**TCDM_14244 (Poly-zinc finger protein 2) in Trypanosoma cruzi**

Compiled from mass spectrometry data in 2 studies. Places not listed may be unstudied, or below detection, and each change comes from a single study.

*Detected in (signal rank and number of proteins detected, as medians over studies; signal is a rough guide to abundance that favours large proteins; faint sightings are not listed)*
cultured cells	rank 1500 of 3400 (2 studies, 1400 to 1600)
cultured cells (Trypanosoma cruzi with Rattus norvegicus)	rank 2000 of 3100 (1 study)

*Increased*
cell-derived trypomastigotes vs epimastigotes [Trypanosoma cruzi Sylvio X10 cell culture-derived trypomastigotes from infected H9-C2 cardiomyocyte cultures vs Trypanosoma cruzi Sylvio X10 epimastigotes from axenic culture]: 2× (n=4)

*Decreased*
metacyclic trypomastigotes vs epimastigotes [Trypanosoma cruzi Sylvio X10 metacyclic trypomastigotes purified from culture vs Trypanosoma cruzi Sylvio X10 epimastigotes from axenic culture]: 2.4× (n=4)
amastigotes vs epimastigotes [Trypanosoma cruzi Sylvio X10 amastigotes purified from infected H9-C2 cardiomyocyte cultures vs Trypanosoma cruzi Sylvio X10 epimastigotes from axenic culture]: 2.2× (n=4)